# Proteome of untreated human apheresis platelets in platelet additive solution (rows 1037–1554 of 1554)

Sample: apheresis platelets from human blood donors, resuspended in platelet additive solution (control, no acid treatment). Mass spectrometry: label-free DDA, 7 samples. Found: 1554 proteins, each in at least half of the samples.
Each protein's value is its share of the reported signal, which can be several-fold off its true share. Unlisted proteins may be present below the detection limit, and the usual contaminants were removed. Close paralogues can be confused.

| Rank | Gene | Abundance (ppm) | Found in |
| --- | --- | --- | --- |
| 1037 | ATP8A1 | 27 | 7/7 |
| 1038 | SLFN14 | 27 | 6/7 |
| 1039 | SSBP1 | 27 | 7/7 |
| 1040 | CD99 | 27 | 5/7 |
| 1041 | NDUFB10 | 27 | 7/7 |
| 1042 | HGS | 26 | 7/7 |
| 1043 | ASAH1 | 26 | 7/7 |
| 1044 | PITPNB | 26 | 7/7 |
| 1045 | DHRS7 | 26 | 6/7 |
| 1046 | PSMF1 | 26 | 6/7 |
| 1047 | QARS1 | 26 | 6/7 |
| 1048 | ACP1 | 26 | 7/7 |
| 1049 | TRIP10 | 26 | 7/7 |
| 1050 | OXSR1 | 26 | 7/7 |
| 1051 | PPP1R14A | 26 | 7/7 |
| 1052 | DDB1 | 26 | 7/7 |
| 1053 | IGLL5/IGLC1 | 26 | 6/7 |
| 1054 | PLXNB3 | 26 | 6/7 |
| 1055 | UBE2J1 | 26 | 7/7 |
| 1056 | EPB41L3 | 26 | 6/7 |
| 1057 | DCTN4 | 26 | 7/7 |
| 1058 | ZZEF1 | 26 | 7/7 |
| 1059 | PEPD | 26 | 7/7 |
| 1060 | PPP1CC | 26 | 7/7 |
| 1061 | ANXA1 | 26 | 7/7 |
| 1062 | USP15 | 26 | 7/7 |
| 1063 | DCTN3 | 26 | 7/7 |
| 1064 | DAPP1 | 26 | 7/7 |
| 1065 | APCS | 26 | 7/7 |
| 1066 | PLXNA4 | 26 | 7/7 |
| 1067 | RAP1GDS1 | 25 | 6/7 |
| 1068 | RUFY1 | 25 | 7/7 |
| 1069 | SLC9A1 | 25 | 6/7 |
| 1070 | EEF2 | 25 | 7/7 |
| 1071 | VAV1 | 25 | 7/7 |
| 1072 | TNS1 | 25 | 7/7 |
| 1073 | PIN1 | 25 | 4/7 |
| 1074 | PRPSAP2 | 25 | 7/7 |
| 1075 | RASA1 | 25 | 7/7 |
| 1076 | SAMD14 | 25 | 7/7 |
| 1077 | CLIP1 | 25 | 7/7 |
| 1078 | COPS4 | 25 | 7/7 |
| 1079 | SLC44A2 | 25 | 7/7 |
| 1080 | USP9X/USP9Y | 25 | 7/7 |
| 1081 | IKBKG | 25 | 7/7 |
| 1082 | CYTH2 | 24 | 6/7 |
| 1083 | APOE | 24 | 7/7 |
| 1084 | PDGFA | 24 | 6/7 |
| 1085 | GSK3B | 24 | 7/7 |
| 1086 | AGT | 24 | 7/7 |
| 1087 | STAT1 | 24 | 7/7 |
| 1088 | ZMPSTE24 | 24 | 6/7 |
| 1089 | LYPLA2 | 24 | 5/7 |
| 1090 | NCKAP1L | 24 | 7/7 |
| 1091 | GYG1 | 24 | 6/7 |
| 1092 | CARS1 | 24 | 7/7 |
| 1093 | ATE1 | 24 | 7/7 |
| 1094 | HACD3 | 23 | 6/7 |
| 1095 | GNG11 | 23 | 7/7 |
| 1096 | VSIR | 23 | 7/7 |
| 1097 | TXNRD1 | 23 | 6/7 |
| 1098 | EPB41 | 23 | 7/7 |
| 1099 | PRNP | 23 | 7/7 |
| 1100 | NEK9 | 23 | 7/7 |
| 1101 | STT3A | 23 | 7/7 |
| 1102 | NME1 | 23 | 7/7 |
| 1103 | SIAE | 23 | 7/7 |
| 1104 | MYO5A | 23 | 7/7 |
| 1105 | FUT8 | 23 | 7/7 |
| 1106 | TXNDC12 | 23 | 7/7 |
| 1107 | STMN1 | 23 | 7/7 |
| 1108 | VPS28 | 23 | 5/7 |
| 1109 | PTPN1 | 23 | 5/7 |
| 1110 | CCN2 | 23 | 6/7 |
| 1111 | GSTM2 | 23 | 7/7 |
| 1112 | LRRFIP1 | 22 | 7/7 |
| 1113 | TC2N | 22 | 7/7 |
| 1114 | BICD2 | 22 | 5/7 |
| 1115 | FKBP15 | 22 | 7/7 |
| 1116 | RARS1 | 22 | 5/7 |
| 1117 | FABP5 | 22 | 6/7 |
| 1118 | RARRES2 | 22 | 6/7 |
| 1119 | GCLM | 22 | 7/7 |
| 1120 | GMPPB | 22 | 5/7 |
| 1121 | VAPB | 22 | 7/7 |
| 1122 | FAM162A | 22 | 7/7 |
| 1123 | STX4 | 21 | 7/7 |
| 1124 | APOC3 | 21 | 4/7 |
| 1125 | ACOT7 | 21 | 7/7 |
| 1126 | TUBB6 | 21 | 5/7 |
| 1127 | JPT2 | 21 | 5/7 |
| 1128 | EPDR1 | 21 | 7/7 |
| 1129 | CHMP4B | 21 | 7/7 |
| 1130 | FARSB | 21 | 7/7 |
| 1131 | UBAP2L | 21 | 7/7 |
| 1132 | PRRC1 | 21 | 6/7 |
| 1133 | AGL | 21 | 7/7 |
| 1134 | NDUFA10 | 21 | 7/7 |
| 1135 | PREP | 21 | 7/7 |
| 1136 | EHD4 | 21 | 6/7 |
| 1137 | AP3S1 | 21 | 6/7 |
| 1138 | SH3GLB2 | 21 | 7/7 |
| 1139 | DDX3X/DDX3Y | 21 | 7/7 |
| 1140 | TMSB10 | 21 | 4/7 |
| 1141 | PYM1 | 21 | 7/7 |
| 1142 | VEGFC | 21 | 6/7 |
| 1143 | SCAMP1 | 21 | 6/7 |
| 1144 | MBP | 21 | 5/7 |
| 1145 | UFD1 | 21 | 5/7 |
| 1146 | CBL | 20 | 5/7 |
| 1147 | AFM | 20 | 7/7 |
| 1148 | PLXNB2 | 20 | 7/7 |
| 1149 | GLS | 20 | 7/7 |
| 1150 | TBCB | 20 | 7/7 |
| 1151 | RRAS | 20 | 7/7 |
| 1152 | VPS25 | 20 | 7/7 |
| 1153 | CIRBP | 20 | 5/7 |
| 1154 | USP47 | 20 | 7/7 |
| 1155 | SSR1 | 20 | 7/7 |
| 1156 | LOXL3 | 20 | 7/7 |
| 1157 | SDHB | 20 | 7/7 |
| 1158 | GK/GK3 | 20 | 6/7 |
| 1159 | DERA | 20 | 7/7 |
| 1160 | C2CD2L | 20 | 7/7 |
| 1161 | LRPPRC | 20 | 7/7 |
| 1162 | RGS6 | 20 | 7/7 |
| 1163 | SFXN1 | 20 | 7/7 |
| 1164 | CHMP6 | 20 | 7/7 |
| 1165 | AP1S2 | 20 | 6/7 |
| 1166 | CAD | 20 | 7/7 |
| 1167 | KIF13B | 20 | 7/7 |
| 1168 | TMED2 | 20 | 5/7 |
| 1169 | PLP2 | 19 | 6/7 |
| 1170 | UMPS | 19 | 6/7 |
| 1171 | PIK3R1 | 19 | 6/7 |
| 1172 | DYNC1LI1 | 19 | 7/7 |
| 1173 | SEC24C | 19 | 7/7 |
| 1174 | ATP5F1C | 19 | 4/7 |
| 1175 | SORT1 | 19 | 7/7 |
| 1176 | TSPAN33 | 19 | 6/7 |
| 1177 | TTLL12 | 19 | 7/7 |
| 1178 | KPNA4 | 19 | 7/7 |
| 1179 | ALDH4A1 | 19 | 7/7 |
| 1180 | SORD | 19 | 6/7 |
| 1181 | PPP2R2A/PPP2R2B/PPP2R2D | 19 | 7/7 |
| 1182 | GORASP2 | 19 | 7/7 |
| 1183 | ACSS1 | 19 | 7/7 |
| 1184 | HLA-E | 19 | 7/7 |
| 1185 | SUGT1 | 19 | 6/7 |
| 1186 | COPE | 19 | 5/7 |
| 1187 | RELCH | 19 | 7/7 |
| 1188 | CPPED1 | 19 | 7/7 |
| 1189 | ALDH9A1 | 19 | 7/7 |
| 1190 | CD109 | 19 | 6/7 |
| 1191 | QDPR | 19 | 7/7 |
| 1192 | HACD4 | 19 | 6/7 |
| 1193 | BLVRB | 18 | 7/7 |
| 1194 | CD55 | 18 | 6/7 |
| 1195 | SEPTIN9 | 18 | 7/7 |
| 1196 | VPS13C | 18 | 5/7 |
| 1197 | STX12 | 18 | 6/7 |
| 1198 | PDHA1 | 18 | 7/7 |
| 1199 | SCARF1 | 18 | 7/7 |
| 1200 | DNAJA2 | 18 | 5/7 |
| 1201 | IGKV4-1 | 18 | 5/7 |
| 1202 | NDUFV2 | 18 | 6/7 |
| 1203 | RENBP | 18 | 6/7 |
| 1204 | PAWR | 18 | 6/7 |
| 1205 | INPP5D | 18 | 6/7 |
| 1206 | HDHD2 | 18 | 6/7 |
| 1207 | INPP5A | 18 | 7/7 |
| 1208 | EFEMP1 | 17 | 6/7 |
| 1209 | EIF3E | 17 | 6/7 |
| 1210 | NCSTN | 17 | 6/7 |
| 1211 | RP2 | 17 | 6/7 |
| 1212 | GAPVD1 | 17 | 5/7 |
| 1213 | UBE2H | 17 | 6/7 |
| 1214 | ACSL5 | 17 | 6/7 |
| 1215 | PPP1R3E | 17 | 7/7 |
| 1216 | RPLP1 | 17 | 6/7 |
| 1217 | SNX9 | 17 | 4/7 |
| 1218 | NMT1 | 17 | 7/7 |
| 1219 | SCRN1 | 17 | 7/7 |
| 1220 | ITPKB | 17 | 7/7 |
| 1221 | RDX | 17 | 7/7 |
| 1222 | TRIM25 | 16 | 7/7 |
| 1223 | LSM3 | 16 | 5/7 |
| 1224 | PSMD4 | 16 | 7/7 |
| 1225 | STK10 | 16 | 6/7 |
| 1226 | RBM3 | 16 | 6/7 |
| 1227 | DUSP23 | 16 | 7/7 |
| 1228 | PTPRA | 16 | 6/7 |
| 1229 | PKN1 | 16 | 7/7 |
| 1230 | COX7A2 | 16 | 6/7 |
| 1231 | ARHGAP4 | 16 | 6/7 |
| 1232 | CLTB | 16 | 6/7 |
| 1233 | AIMP1 | 16 | 5/7 |
| 1234 | ATP5MG | 16 | 7/7 |
| 1235 | ATP5PB | 16 | 7/7 |
| 1236 | NRBP1 | 16 | 7/7 |
| 1237 | SLC27A4 | 16 | 6/7 |
| 1238 | ADPRH | 16 | 6/7 |
| 1239 | CCDC9B | 16 | 7/7 |
| 1240 | SURF4 | 16 | 6/7 |
| 1241 | HSPH1 | 16 | 7/7 |
| 1242 | MPRIP | 16 | 7/7 |
| 1243 | TBC1D15 | 16 | 6/7 |
| 1244 | GAK | 16 | 6/7 |
| 1245 | HMGCL | 15 | 5/7 |
| 1246 | JAK3 | 15 | 7/7 |
| 1247 | LRG1 | 15 | 7/7 |
| 1248 | C5 | 15 | 7/7 |
| 1249 | PITPNM2 | 15 | 7/7 |
| 1250 | SNAPIN | 15 | 7/7 |
| 1251 | CSE1L | 15 | 4/7 |
| 1252 | STK26 | 15 | 7/7 |
| 1253 | LCP1 | 15 | 7/7 |
| 1254 | MYADM | 15 | 4/7 |
| 1255 | ARFIP1 | 15 | 4/7 |
| 1256 | GBF1 | 15 | 6/7 |
| 1257 | APLP2 | 15 | 5/7 |
| 1258 | OSBPL8 | 15 | 7/7 |
| 1259 | PSMB10 | 15 | 6/7 |
| 1260 | EIF4A2 | 15 | 7/7 |
| 1261 | FAM114A2 | 15 | 7/7 |
| 1262 | EPRS1 | 15 | 7/7 |
| 1263 | PPA1 | 15 | 6/7 |
| 1264 | DNAJA1 | 15 | 5/7 |
| 1265 | ACAT1 | 15 | 6/7 |
| 1266 | PLCB2 | 15 | 6/7 |
| 1267 | DGKG | 15 | 6/7 |
| 1268 | HEBP1 | 15 | 6/7 |
| 1269 | TTYH3 | 15 | 6/7 |
| 1270 | AMBP | 15 | 5/7 |
| 1271 | RIPOR3 | 14 | 5/7 |
| 1272 | WDFY1 | 14 | 6/7 |
| 1273 | CLASP1 | 14 | 6/7 |
| 1274 | HNRNPF | 14 | 7/7 |
| 1275 | PTRHD1 | 14 | 5/7 |
| 1276 | ATP6V1C1 | 14 | 7/7 |
| 1277 | RPSA | 14 | 5/7 |
| 1278 | EML4 | 14 | 5/7 |
| 1279 | RPS6KA3 | 14 | 6/7 |
| 1280 | PARD3 | 14 | 6/7 |
| 1281 | MAP4K2 | 14 | 6/7 |
| 1282 | DAD1 | 14 | 4/7 |
| 1283 | DNM3 | 14 | 6/7 |
| 1284 | TMCC2 | 14 | 7/7 |
| 1285 | RHOG | 14 | 4/7 |
| 1286 | PSMD3 | 14 | 6/7 |
| 1287 | AP3D1 | 14 | 5/7 |
| 1288 | VPS26B | 14 | 6/7 |
| 1289 | EXOC4 | 14 | 5/7 |
| 1290 | DCUN1D1 | 13 | 6/7 |
| 1291 | REEP5 | 13 | 7/7 |
| 1292 | NDUFS6 | 13 | 7/7 |
| 1293 | PPCS | 13 | 7/7 |
| 1294 | NDUFV1 | 13 | 7/7 |
| 1295 | DERL1 | 13 | 6/7 |
| 1296 | LHFPL2 | 13 | 4/7 |
| 1297 | TIMM44 | 13 | 6/7 |
| 1298 | MAN2A2 | 13 | 6/7 |
| 1299 | BNIP2 | 13 | 7/7 |
| 1300 | PSMD7 | 13 | 5/7 |
| 1301 | PPP2R5A | 13 | 6/7 |
| 1302 | ATAD3A | 13 | 7/7 |
| 1303 | IRAK4 | 13 | 7/7 |
| 1304 | SH3GL1 | 13 | 7/7 |
| 1305 | LIMD1 | 13 | 6/7 |
| 1306 | GART | 13 | 7/7 |
| 1307 | CHKB | 13 | 4/7 |
| 1308 | BOLA2 | 13 | 6/7 |
| 1309 | TMT1A | 13 | 4/7 |
| 1310 | ATP6V0A1 | 13 | 7/7 |
| 1311 | TACC1 | 13 | 7/7 |
| 1312 | PNPLA6 | 13 | 5/7 |
| 1313 | LRRC57 | 12 | 7/7 |
| 1314 | MAP1S | 12 | 7/7 |
| 1315 | DLGAP4 | 12 | 6/7 |
| 1316 | PSMD13 | 12 | 7/7 |
| 1317 | FAF2 | 12 | 5/7 |
| 1318 | GOLGA2 | 12 | 7/7 |
| 1319 | XYLT2 | 12 | 7/7 |
| 1320 | KPNA3 | 12 | 7/7 |
| 1321 | LAMA4 | 12 | 6/7 |
| 1322 | GMPPA | 12 | 6/7 |
| 1323 | AP3B1 | 12 | 6/7 |
| 1324 | SMAP1 | 12 | 7/7 |
| 1325 | MRI1 | 12 | 6/7 |
| 1326 | DDX1 | 12 | 5/7 |
| 1327 | FGD3 | 12 | 6/7 |
| 1328 | QSOX1 | 12 | 5/7 |
| 1329 | PFDN5 | 12 | 5/7 |
| 1330 | DNAJB2 | 11 | 5/7 |
| 1331 | HIBADH | 11 | 6/7 |
| 1332 | FAM3C | 11 | 7/7 |
| 1333 | ACAA1 | 11 | 6/7 |
| 1334 | UACA | 11 | 6/7 |
| 1335 | MAP2K3 | 11 | 5/7 |
| 1336 | CARMIL1 | 11 | 6/7 |
| 1337 | CPT2 | 11 | 5/7 |
| 1338 | PPID | 11 | 7/7 |
| 1339 | PSMB6 | 11 | 7/7 |
| 1340 | RAB37 | 11 | 6/7 |
| 1341 | YOD1 | 11 | 6/7 |
| 1342 | AFG3L2 | 11 | 7/7 |
| 1343 | GGH | 11 | 6/7 |
| 1344 | DDRGK1 | 11 | 6/7 |
| 1345 | SLC25A24 | 11 | 5/7 |
| 1346 | RAB3GAP2 | 11 | 7/7 |
| 1347 | PSMD9 | 11 | 6/7 |
| 1348 | TMX4 | 11 | 6/7 |
| 1349 | WASF1 | 11 | 5/7 |
| 1350 | CMTM6 | 11 | 4/7 |
| 1351 | NDUFA12 | 11 | 6/7 |
| 1352 | UCHL3 | 11 | 6/7 |
| 1353 | NDUFB9 | 11 | 6/7 |
| 1354 | BDNF | 11 | 5/7 |
| 1355 | EIF3J | 11 | 4/7 |
| 1356 | LSM1 | 11 | 7/7 |
| 1357 | AHSA1 | 11 | 5/7 |
| 1358 | DOCK5 | 11 | 4/7 |
| 1359 | CEP170 | 11 | 7/7 |
| 1360 | LAMC1 | 11 | 7/7 |
| 1361 | STK39 | 11 | 5/7 |
| 1362 | KGD4 | 11 | 5/7 |
| 1363 | FIS1 | 11 | 6/7 |
| 1364 | RBP4 | 11 | 5/7 |
| 1365 | LGALS3BP | 11 | 4/7 |
| 1366 | NDUFS8 | 11 | 6/7 |
| 1367 | REPS1 | 11 | 6/7 |
| 1368 | GCA | 10 | 6/7 |
| 1369 | ATP6V0D1 | 10 | 4/7 |
| 1370 | GLRX | 10 | 6/7 |
| 1371 | GLIPR2 | 10 | 6/7 |
| 1372 | PPP6R1 | 10 | 4/7 |
| 1373 | CUL3 | 10 | 7/7 |
| 1374 | OPTN | 10 | 6/7 |
| 1375 | PSMD6 | 10 | 5/7 |
| 1376 | CACYBP | 10 | 4/7 |
| 1377 | PRRC2A | 10 | 6/7 |
| 1378 | ZC3HAV1 | 10 | 7/7 |
| 1379 | SMAD2 | 10 | 7/7 |
| 1380 | GUSB | 10 | 6/7 |
| 1381 | GUK1 | 10 | 4/7 |
| 1382 | DAP | 10 | 4/7 |
| 1383 | HEXB | 10 | 7/7 |
| 1384 | ABRAXAS2 | 10 | 7/7 |
| 1385 | PRXL2B | 10 | 4/7 |
| 1386 | MTCH2 | 10 | 5/7 |
| 1387 | LRRC32 | 10 | 4/7 |
| 1388 | FRMD4B | 10 | 6/7 |
| 1389 | APOD | 10 | 5/7 |
| 1390 | ELOVL7 | 9.9 | 5/7 |
| 1391 | SUCLA2 | 9.9 | 7/7 |
| 1392 | PIK3CB | 9.8 | 5/7 |
| 1393 | EIF3C/EIF3CL | 9.8 | 5/7 |
| 1394 | P3H1 | 9.8 | 6/7 |
| 1395 | MTAP | 9.8 | 5/7 |
| 1396 | TIMM50 | 9.8 | 6/7 |
| 1397 | VPS33B | 9.7 | 5/7 |
| 1398 | IGF2BP2 | 9.7 | 4/7 |
| 1399 | ZNRF2 | 9.7 | 6/7 |
| 1400 | EEF1E1 | 9.7 | 5/7 |
| 1401 | VBP1 | 9.6 | 5/7 |
| 1402 | DPP7 | 9.6 | 6/7 |
| 1403 | SEC13 | 9.5 | 4/7 |
| 1404 | CTPS2 | 9.5 | 5/7 |
| 1405 | GRK2/GRK3 | 9.4 | 5/7 |
| 1406 | PTK2B | 9.3 | 4/7 |
| 1407 | ARF5 | 9.2 | 6/7 |
| 1408 | NUDT5 | 9.2 | 4/7 |
| 1409 | INPPL1 | 9.1 | 6/7 |
| 1410 | SEMA4D | 9.1 | 5/7 |
| 1411 | EMC1 | 9 | 5/7 |
| 1412 | ECPAS | 9 | 5/7 |
| 1413 | TP53I3 | 9 | 6/7 |
| 1414 | WASF3 | 9 | 7/7 |
| 1415 | ELOC | 9 | 4/7 |
| 1416 | ARSA | 8.9 | 6/7 |
| 1417 | RAB3GAP1 | 8.9 | 4/7 |
| 1418 | HSDL1 | 8.9 | 6/7 |
| 1419 | DCXR | 8.8 | 5/7 |
| 1420 | DHRS7B | 8.8 | 6/7 |
| 1421 | UQCRQ | 8.8 | 4/7 |
| 1422 | SLC35A4 | 8.8 | 5/7 |
| 1423 | DOCK8 | 8.8 | 5/7 |
| 1424 | TSPAN14 | 8.7 | 5/7 |
| 1425 | GSTM3 | 8.7 | 4/7 |
| 1426 | TOMM22 | 8.6 | 5/7 |
| 1427 | BABAM2 | 8.6 | 6/7 |
| 1428 | MAN1A1 | 8.5 | 5/7 |
| 1429 | LMNA | 8.5 | 5/7 |
| 1430 | RAB38 | 8.4 | 5/7 |
| 1431 | ENPP4 | 8.4 | 7/7 |
| 1432 | KCMF1 | 8.4 | 6/7 |
| 1433 | IGHV3-7/IGHV3-21/IGHV3-48/… | 8.3 | 4/7 |
| 1434 | PSMD8 | 8.2 | 4/7 |
| 1435 | IAH1 | 8.2 | 5/7 |
| 1436 | ATP2C1 | 8.2 | 7/7 |
| 1437 | NIF3L1 | 8.2 | 5/7 |
| 1438 | CHCHD3 | 8.2 | 4/7 |
| 1439 | EIF3G | 8.2 | 4/7 |
| 1440 | VPS45 | 8.1 | 5/7 |
| 1441 | ACBD3 | 8 | 6/7 |
| 1442 | ADK | 7.9 | 6/7 |
| 1443 | ZW10 | 7.9 | 6/7 |
| 1444 | SEC23IP | 7.8 | 5/7 |
| 1445 | PANX1 | 7.8 | 5/7 |
| 1446 | MCTS1 | 7.8 | 4/7 |
| 1447 | SH3PXD2A | 7.8 | 7/7 |
| 1448 | RAB11FIP3 | 7.8 | 4/7 |
| 1449 | NT5C2 | 7.7 | 4/7 |
| 1450 | RER1 | 7.7 | 4/7 |
| 1451 | ANKS1A | 7.7 | 5/7 |
| 1452 | MYO9B | 7.7 | 7/7 |
| 1453 | SLC3A2 | 7.7 | 4/7 |
| 1454 | MADD | 7.6 | 7/7 |
| 1455 | FES | 7.5 | 5/7 |
| 1456 | PITHD1 | 7.4 | 5/7 |
| 1457 | RAB18 | 7.3 | 5/7 |
| 1458 | IFI35 | 7.3 | 5/7 |
| 1459 | NDUFB8 | 7.3 | 4/7 |
| 1460 | DGKA | 7.3 | 6/7 |
| 1461 | SNX6 | 7.3 | 4/7 |
| 1462 | MON2 | 7.2 | 5/7 |
| 1463 | PPP2R5E | 7.2 | 7/7 |
| 1464 | DENND3 | 7.1 | 5/7 |
| 1465 | RPE | 7 | 4/7 |
| 1466 | ITIH3 | 7 | 6/7 |
| 1467 | ADISSP | 6.8 | 7/7 |
| 1468 | FAM120A | 6.8 | 7/7 |
| 1469 | EEA1 | 6.8 | 5/7 |
| 1470 | SHMT1 | 6.8 | 5/7 |
| 1471 | ABLIM3 | 6.6 | 5/7 |
| 1472 | SLC16A3 | 6.6 | 5/7 |
| 1473 | SELENOF | 6.6 | 4/7 |
| 1474 | TBCE | 6.5 | 4/7 |
| 1475 | C8G | 6.4 | 6/7 |
| 1476 | UBXN6 | 6.4 | 5/7 |
| 1477 | GRN | 6.3 | 7/7 |
| 1478 | MPL | 6.3 | 5/7 |
| 1479 | PLXDC2 | 6.3 | 5/7 |
| 1480 | DYNLRB1/DYNLRB2 | 6.2 | 5/7 |
| 1481 | TBC1D23 | 6.2 | 4/7 |
| 1482 | HGD | 6.2 | 7/7 |
| 1483 | COX7A2L | 6.1 | 5/7 |
| 1484 | VTI1B | 6.1 | 4/7 |
| 1485 | NIBAN1 | 6.1 | 5/7 |
| 1486 | RABL6 | 6 | 4/7 |
| 1487 | NFKB1 | 6 | 4/7 |
| 1488 | DHX29 | 5.9 | 6/7 |
| 1489 | SMYD3 | 5.9 | 4/7 |
| 1490 | ATP6V0A2 | 5.8 | 4/7 |
| 1491 | C1QC | 5.7 | 4/7 |
| 1492 | DTYMK | 5.6 | 5/7 |
| 1493 | NAE1 | 5.6 | 4/7 |
| 1494 | PRKAR2A | 5.6 | 4/7 |
| 1495 | SEC11A | 5.5 | 4/7 |
| 1496 | MARK2 | 5.4 | 7/7 |
| 1497 | CCDC6 | 5.4 | 4/7 |
| 1498 | FARSA | 5.3 | 5/7 |
| 1499 | EXOC3L4 | 5.2 | 5/7 |
| 1500 | CRYZ | 5.1 | 5/7 |
| 1501 | RIPK1 | 5.1 | 6/7 |
| 1502 | USP7 | 5.1 | 4/7 |
| 1503 | ILVBL | 5 | 4/7 |
| 1504 | TRAPPC8 | 5 | 4/7 |
| 1505 | MICALL2 | 4.9 | 4/7 |
| 1506 | UBXN4 | 4.9 | 7/7 |
| 1507 | SCFD2 | 4.8 | 5/7 |
| 1508 | APOOL | 4.8 | 4/7 |
| 1509 | RO60 | 4.8 | 5/7 |
| 1510 | GATM | 4.8 | 4/7 |
| 1511 | SPAG9 | 4.7 | 4/7 |
| 1512 | LONP1 | 4.7 | 4/7 |
| 1513 | FHL3 | 4.6 | 4/7 |
| 1514 | TEX264 | 4.6 | 4/7 |
| 1515 | IKBKB | 4.5 | 5/7 |
| 1516 | MFSD6 | 4.4 | 4/7 |
| 1517 | NAGK | 4.3 | 5/7 |
| 1518 | PPP6C | 4.3 | 4/7 |
| 1519 | HNRNPD | 4.2 | 4/7 |
| 1520 | CD5L | 4.2 | 5/7 |
| 1521 | RMDN3 | 4.2 | 4/7 |
| 1522 | NDUFA7 | 4.2 | 4/7 |
| 1523 | GNB4 | 4.1 | 4/7 |
| 1524 | LARS1 | 4.1 | 4/7 |
| 1525 | BSDC1 | 4.1 | 4/7 |
| 1526 | CDKN2D | 4.1 | 4/7 |
| 1527 | RAPGEF2 | 4 | 5/7 |
| 1528 | ARPC1A | 3.9 | 5/7 |
| 1529 | CXCR4 | 3.8 | 6/7 |
| 1530 | DAZAP1 | 3.8 | 4/7 |
| 1531 | GTPBP1 | 3.8 | 5/7 |
| 1532 | NBAS | 3.7 | 4/7 |
| 1533 | VIL1 | 3.6 | 4/7 |
| 1534 | EXOC5 | 3.6 | 4/7 |
| 1535 | TNPO3 | 3.5 | 4/7 |
| 1536 | BZW1 | 3.4 | 4/7 |
| 1537 | ATG5 | 3.4 | 4/7 |
| 1538 | ARHGAP10 | 3.3 | 4/7 |
| 1539 | PPP1R2/PPP1R2B | 3.3 | 4/7 |
| 1540 | FRYL | 3.2 | 4/7 |
| 1541 | C1S | 3.1 | 5/7 |
| 1542 | UBA6 | 2.9 | 5/7 |
| 1543 | CDK5RAP3 | 2.8 | 4/7 |
| 1544 | OCIAD1 | 2.8 | 4/7 |
| 1545 | KIAA2013 | 2.7 | 4/7 |
| 1546 | TRPC6/TRPC7 | 2.5 | 4/7 |
| 1547 | CUL4B | 2.3 | 4/7 |
| 1548 | STAT6 | 2.2 | 4/7 |
| 1549 | DHRS4 | 2.1 | 4/7 |
| 1550 | ABAT | 1.9 | 4/7 |
| 1551 | PSMB9 | 1.8 | 4/7 |
| 1552 | EHBP1L1 | 1.5 | 5/7 |
| 1553 | VPS37B | 1.4 | 4/7 |
| 1554 | PCNP | 1.1 | 4/7 |